# Amuc_1026 (Peptidyl-prolyl cis-trans isomerase), Akkermansia muciniphila

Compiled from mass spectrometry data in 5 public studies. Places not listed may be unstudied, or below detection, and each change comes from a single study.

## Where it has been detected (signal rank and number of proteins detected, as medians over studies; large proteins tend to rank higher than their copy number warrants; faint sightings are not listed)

- cultured cells — no. 210 of 710 (3 studies, 26 to 390)
- feces (Mus musculus with Bacteroides caecimuris with Akkermansia muciniphila) — no. 2000 of 3900 (1 study)

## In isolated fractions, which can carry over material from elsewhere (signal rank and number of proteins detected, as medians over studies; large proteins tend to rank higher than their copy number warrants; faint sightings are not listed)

- cultured cells, EV-free supernatant — no. 150 of 1000 (1 study)

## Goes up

- feces of gnotobiotic mice colonized with Bacteroides caecimuris; added Akkermansia muciniphila vs Bacteroides caecimuris alone, in control mice: quantified only in wild type, +Akkermansia (n=6)
- feces of gnotobiotic mice colonized with Bacteroides caecimuris; added Akkermansia muciniphila vs Bacteroides caecimuris alone, in Hsp60-deleted mice: quantified only in Hsp60 deletion, +Akkermansia (n=6)

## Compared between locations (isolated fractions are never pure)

- secreted fractions of Akkermansia muciniphila culture medium; extracellular vesicles vs EV-free supernatant: 420× lower (n=3)